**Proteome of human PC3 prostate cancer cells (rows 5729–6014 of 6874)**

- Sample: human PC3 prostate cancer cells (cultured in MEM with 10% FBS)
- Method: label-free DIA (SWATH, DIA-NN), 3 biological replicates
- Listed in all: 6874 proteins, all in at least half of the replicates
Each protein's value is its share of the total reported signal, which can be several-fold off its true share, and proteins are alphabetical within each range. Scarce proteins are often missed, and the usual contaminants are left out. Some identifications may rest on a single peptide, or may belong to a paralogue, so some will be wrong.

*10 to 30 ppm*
gene	description
ABLIM1	Actin-binding LIM protein 1
ACTR5	Actin-related protein 5
AKTIP	AKT-interacting protein
ALDH3B1	Aldehyde dehydrogenase family 3 member B1
ANKRD50	Ankyrin repeat domain-containing protein 50
AP5B1	AP-5 complex subunit beta-1
APBB1	Amyloid beta precursor protein binding family B member 1
ARHGAP18	Rho GTPase-activating protein 18
ARRB2	Beta-arrestin-2
ATXN1	Ataxin-1
BBX	HMG box transcription factor BBX
BLOC1S6	Biogenesis of lysosome-related organelles complex 1 subunit 6
BLTP3A	Bridge-like lipid transfer protein family member 3A
C4orf33	UPF0462 protein C4orf33
C6orf132	Uncharacterized protein C6orf132
CALCOCO1	Calcium-binding and coiled-coil domain-containing protein 1
CAMKK1	Calcium/calmodulin-dependent protein kinase kinase 1
CAND2	Cullin-associated NEDD8-dissociated protein 2
CBLL1	E3 ubiquitin-protein ligase Hakai
CCDC88A	Girdin
CD109	CD109 antigen
CDR2L	Cerebellar degeneration-related protein 2-like
CHCHD4	Mitochondrial intermembrane space import and assembly protein 40
CLK3	Dual specificity protein kinase CLK3
CLMP	CXADR-like membrane protein
COQ3	Ubiquinone biosynthesis O-methyltransferase, mitochondrial
CPS1	Carbamoyl-phosphate synthase [ammonia], mitochondrial
CRADD	Death domain-containing protein CRADD
CRLF3	Cytokine receptor-like factor 3
CROCC	Rootletin
CUEDC2	CUE domain-containing protein 2
CXXC1	CXXC-type zinc finger protein 1
DDHD2	Triacylglycerol hydrolase DDHD2
DDR1	Epithelial discoidin domain-containing receptor 1
DERPC	Decreased expression in renal and prostate cancer protein
DGKE	Diacylglycerol kinase epsilon
DIAPH3	Protein diaphanous homolog 3
DNLZ	DNL-type zinc finger protein
DPP8	Dipeptidyl peptidase 8
DTD2	D-aminoacyl-tRNA deacylase 2
DTL	Denticleless protein homolog
DUSP23	Dual specificity protein phosphatase 23
EED	Polycomb protein EED
EHMT1	Histone-lysine N-methyltransferase EHMT1
ERCC5	DNA excision repair protein ERCC-5
EVI5	Ecotropic viral integration site 5 protein homolog
FBXL8	F-box/LRR-repeat protein 8
FBXO4	F-box only protein 4
FCHSD2	F-BAR and double SH3 domains protein 2
FDFT1	Squalene synthase
FER	Tyrosine-protein kinase Fer
FHIP1B	FHF complex subunit HOOK-interacting protein 1B
FOXJ3	Forkhead box protein J3
GCSH	Glycine cleavage system H protein, mitochondrial
GEMIN6	Gem-associated protein 6
GMEB2	Glucocorticoid modulatory element-binding protein 2
HAUS2	HAUS augmin-like complex subunit 2
HCFC2	Host cell factor 2
HERC1	Probable E3 ubiquitin-protein ligase HERC1
HERC6	Probable E3 ubiquitin-protein ligase HERC6
IL17RC	Interleukin-17 receptor C
ILRUN	Protein ILRUN
JMJD1C	Probable JmjC domain-containing histone demethylation protein 2C
JUN	Transcription factor Jun
KIF13A	Kinesin-like protein KIF13A
KIF15	Kinesin-like protein KIF15
KIN	DNA/RNA-binding protein KIN17
KLF5	Krueppel-like factor 5
KLHDC2	Kelch domain-containing protein 2
KLHDC4	Kelch domain-containing protein 4
KLHL22	Kelch-like protein 22
LIG4	DNA ligase 4
LMBR1	Limb region 1 protein homolog
LRRC8C	Volume-regulated anion channel subunit LRRC8C
LYSMD2	LysM and putative peptidoglycan-binding domain-containing protein 2
MAK16	Protein MAK16 homolog
MEN1	Menin
METTL17	Ribosome assembly protein METTL17, mitochondrial
MIB1	E3 ubiquitin-protein ligase MIB1
MIS18A	Protein Mis18-alpha
MKLN1	Muskelin
MMADHC	Cobalamin trafficking protein CblD
MPZL2	Myelin protein zero-like protein 2
MTG2	Mitochondrial ribosome-associated GTPase 2
NAA38	N-alpha-acetyltransferase 38, NatC auxiliary subunit
NBEAL2	Neurobeachin-like protein 2
NDFIP1	NEDD4 family-interacting protein 1
NFIA	Nuclear factor 1 A-type
NKAP	NF-kappa-B-activating protein
NSMCE1	Non-structural maintenance of chromosomes element 1 homolog
NSMCE3	Non-structural maintenance of chromosomes element 3 homolog
NUDT18	8-oxo-dGDP phosphatase NUDT18
NUTM2B/NUTM2E/NUTM2D/…	NUT family member 2B
OASL	2'-5'-oligoadenylate synthase-like protein
OVCA2	Esterase OVCA2
P2RX4	P2X purinoceptor 4
P3H4	Endoplasmic reticulum protein SC65
PABIR1	PPP2R1A-PPP2R2A-interacting phosphatase regulator 1
PARL	Presenilin-associated rhomboid-like protein, mitochondrial
PCMTD2	Protein-L-isoaspartate O-methyltransferase domain-containing protein 2
PFKFB3	6-phosphofructo-2-kinase/fructose-2,6-bisphosphatase 3
PHF20L1	PHD finger protein 20-like protein 1
PIK3R3	Phosphatidylinositol 3-kinase regulatory subunit gamma
PKP4	Plakophilin-4
PLEKHG5	Pleckstrin homology domain-containing family G member 5
PLTP	Phospholipid transfer protein
PNKD	Probable thioesterase PNKD
POLR3G	DNA-directed RNA polymerase III subunit RPC7
PRKRIP1	PRKR-interacting protein 1
PROSER1	Proline and serine-rich protein 1
RBM6	RNA-binding protein 6
RBSN	Rabenosyn-5
RFK	Riboflavin kinase
RNASEH2B	Ribonuclease H2 subunit B
RNF103	E3 ubiquitin-protein ligase RNF103
RNF169	E3 ubiquitin-protein ligase RNF169
ROBO1	Roundabout homolog 1
SAV1	Protein salvador homolog 1
SCAI	Protein SCAI
SERINC1	Serine incorporator 1
SETX	Probable helicase senataxin
SFXN2	Sideroflexin-2
SGF29	SAGA-associated factor 29
SHKBP1	SH3KBP1-binding protein 1
SLC15A4	Solute carrier family 15 member 4
SLC25A30	Kidney mitochondrial carrier protein 1
SLC2A10	Solute carrier family 2, facilitated glucose transporter member 10
SLC39A10	Zinc transporter ZIP10
SLC41A3	Solute carrier family 41 member 3
SMARCAL1	SWI/SNF-related matrix-associated actin-dependent regulator of chromatin subfamily A-like protein 1
SMCR8	Guanine nucleotide exchange protein SMCR8
SMURF2	E3 ubiquitin-protein ligase SMURF2
SNAPIN	SNARE-associated protein Snapin
SPTY2D1	Protein SPT2 homolog
SRCAP	Helicase SRCAP
STEAP2	Metalloreductase STEAP2
STRBP	Spermatid perinuclear RNA-binding protein
STX3	Syntaxin-3
SUPT7L	STAGA complex 65 subunit gamma
TAF6	Transcription initiation factor TFIID subunit 6
TAF9B	Transcription initiation factor TFIID subunit 9B
TAPT1	Transmembrane anterior posterior transformation protein 1 homolog
TCF25	Ribosome quality control complex subunit TCF25
TCF7/TCF7L2/LEF1	Transcription factor 7
TDP2	Tyrosyl-DNA phosphodiesterase 2
TFCP2	Alpha-globin transcription factor CP2
TGFB1	Transforming growth factor beta-1 proprotein
TMEM222	Transmembrane protein 222
TMEM68	DGAT1/2-independent enzyme synthesizing storage lipids
TRAPPC8	Trafficking protein particle complex subunit 8
TRIM2	Tripartite motif-containing protein 2
TSPYL1	Testis-specific Y-encoded-like protein 1
UBR3	E3 ubiquitin-protein ligase UBR3
URM1	Ubiquitin-related modifier 1
UXT	Protein UXT
VPS35L	VPS35 endosomal protein-sorting factor-like
VRK3	Serine/threonine-protein kinase VRK3
XYLT2	Xylosyltransferase 2
ZER1	Protein zer-1 homolog
ZNF24	Zinc finger protein 24
ZNF687	Zinc finger protein 687

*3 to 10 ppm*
symbol	protein name
ABCA3	Phospholipid-transporting ATPase ABCA3
ADH1C	Alcohol dehydrogenase 1C
ADSS1	Adenylosuccinate synthetase isozyme 1
ANO6	Anoctamin-6
AP1M2	AP-1 complex subunit mu-2
ARHGEF28	Rho guanine nucleotide exchange factor 28
ATG13	Autophagy-related protein 13
AXL	Tyrosine-protein kinase receptor UFO
BCL9L	B-cell CLL/lymphoma 9-like protein
BIN3	Bridging integrator 3
C1orf122	Uncharacterized protein C1orf122
C1QL4	Complement C1q-like protein 4
C9orf78	Splicing factor C9orf78
CBX6	Chromobox protein homolog 6
CCNH	Cyclin-H
CDCA5	Sororin
CHKB	Choline/ethanolamine kinase
CIR1	Corepressor interacting with RBPJ 1
CNEP1R1	Nuclear envelope phosphatase-regulatory subunit 1
COA1	Cytochrome c oxidase assembly factor 1 homolog
COL12A1	Collagen alpha-1(XII) chain
COQ7	NADPH-dependent 3-demethoxyubiquinone 3-hydroxylase, mitochondrial
DCAF10	DDB1- and CUL4-associated factor 10
DCAF4	DDB1- and CUL4-associated factor 4
DDX10	Probable ATP-dependent RNA helicase DDX10
DDX19B	ATP-dependent RNA helicase DDX19B
DDX31	ATP-dependent DNA helicase DDX31
DHRS11	Dehydrogenase/reductase SDR family member 11
DHX35	Probable ATP-dependent RNA helicase DHX35
EP300	Histone acetyltransferase p300
EPG5	Ectopic P granules protein 5 homolog
EPN3	Epsin-3
FAM3A	Protein FAM3A
FAT1	Protocadherin Fat 1
FBN2	Fibrillin-2
FBXO9	F-box only protein 9
FKBPL	FK506-binding protein-like
GALNS	N-acetylgalactosamine-6-sulfatase
GDF15	Growth/differentiation factor 15
GNG5	Guanine nucleotide-binding protein G(I)/G(S)/G(O) subunit gamma-5
HEATR5A	HEAT repeat-containing protein 5A
HMG20B	SWI/SNF-related matrix-associated actin-dependent regulator of chromatin subfamily E member 1-related
HSP90AA4P	Putative heat shock protein HSP 90-alpha A4
IGF1R	Insulin-like growth factor 1 receptor
INCENP	Inner centromere protein
INPP4A	Inositol polyphosphate-4-phosphatase type I A
JMJD7	Bifunctional peptidase and (3S)-lysyl hydroxylase JMJD7
KAT7	Histone acetyltransferase KAT7
KIAA1671	Uncharacterized protein KIAA1671
KIFC3	Kinesin-like protein KIFC3
LENG9	Leukocyte receptor cluster member 9
MANEA	Glycoprotein endo-alpha-1,2-mannosidase
MAP3K20	Mitogen-activated protein kinase kinase kinase 20
MAP3K7	Mitogen-activated protein kinase kinase kinase 7
MED30	Mediator of RNA polymerase II transcription subunit 30
MEF2D	Myocyte-specific enhancer factor 2D
METTL21A	Protein N-lysine methyltransferase METTL21A
MON1B	Vacuolar fusion protein MON1 homolog B
MTMR14	Phosphatidylinositol-3,5-bisphosphate 3-phosphatase MTMR14
MTO1	5-taurinomethyluridine-[tRNA] synthase subunit MTO1, mitochondrial
NCOR1	Nuclear receptor corepressor 1
NKIRAS1	NF-kappa-B inhibitor-interacting Ras-like protein 1
NR2C1	Nuclear receptor subfamily 2 group C member 1
NRGN	Neurogranin
OBSL1	Obscurin-like protein 1
PACS2	Phosphofurin acidic cluster sorting protein 2
PHIP	PH-interacting protein
PHKA2	Phosphorylase b kinase regulatory subunit alpha, liver isoform
PIGW	Glucosaminyl-phosphatidylinositol-acyltransferase PIGW
PLEKHA7	Pleckstrin homology domain-containing family A member 7
PLPP6	Polyisoprenoid diphosphate/phosphate phosphohydrolase PLPP6
POGK	Pogo transposable element with KRAB domain
PPP1R3G	Protein phosphatase 1 regulatory subunit 3G
PRMT9	Protein arginine N-methyltransferase 9
PSG4	Pregnancy-specific beta-1-glycoprotein 4
PUSL1	tRNA pseudouridine synthase-like 1
RABGAP1L	Rab GTPase-activating protein 1-like
RANBP10	Ran-binding protein 10
REL	Proto-oncogene c-Rel
REPIN1	DNA-binding protein REPIN1
REPS2	RalBP1-associated Eps domain-containing protein 2
RSBN1L	Lysine-specific demethylase RSBN1L
RUNDC1	RUN domain-containing protein 1
RWDD2B	RWD domain-containing protein 2B
SASH1	SAM and SH3 domain-containing protein 1
SCAP	Sterol regulatory element-binding protein cleavage-activating protein
SELENOH	Selenoprotein H
SESN2	Sestrin-2
SFT2D2	Vesicle transport protein SFT2B
SFT2D3	Vesicle transport protein SFT2C
SKP2	S-phase kinase-associated protein 2
SLC25A23	Mitochondrial adenyl nucleotide antiporter SLC25A23
SLC38A7	Sodium-coupled neutral amino acid transporter 7
SNAP91	Clathrin coat assembly protein AP180
SNIP1	Smad nuclear-interacting protein 1
SORT1	Sortilin
SPAG5	Sperm-associated antigen 5
SPPL2B	Signal peptide peptidase-like 2B
SURF2	Surfeit locus protein 2
SZRD1	SUZ RNA-binding domain-containing
TAF15	TATA-binding protein-associated factor 2N
TAF7	Transcription initiation factor TFIID subunit 7
TDP1	Tyrosyl-DNA phosphodiesterase 1
TDRD7	Tudor domain-containing protein 7
TIMELESS	Protein timeless homolog
TLK1	Serine/threonine-protein kinase tousled-like 1
TMUB2	Transmembrane and ubiquitin-like domain-containing protein 2
TNC	Tenascin
TRAPPC14	Trafficking protein particle complex subunit 14
TRIT1	tRNA dimethylallyltransferase
TUBB2B	Tubulin beta-2B chain
TUFT1	Tuftelin
UBTD2	Ubiquitin domain-containing protein 2
ULK1	Serine/threonine-protein kinase ULK1
VAMP4	Vesicle-associated membrane protein 4
VPS37B	Vacuolar protein sorting-associated protein 37B
WDR35	WD repeat-containing protein 35
WRN	Bifunctional 3'-5' exonuclease/ATP-dependent helicase WRN
YBX2	Y-box-binding protein 2
YIPF2	Protein YIPF2
ZBTB10	Zinc finger and BTB domain-containing protein 10
ZCCHC9	Zinc finger CCHC domain-containing protein 9
ZCRB1	Zinc finger CCHC-type and RNA-binding motif-containing protein 1
ZMAT2	Zinc finger matrin-type protein 2
ZNF148	Zinc finger protein 148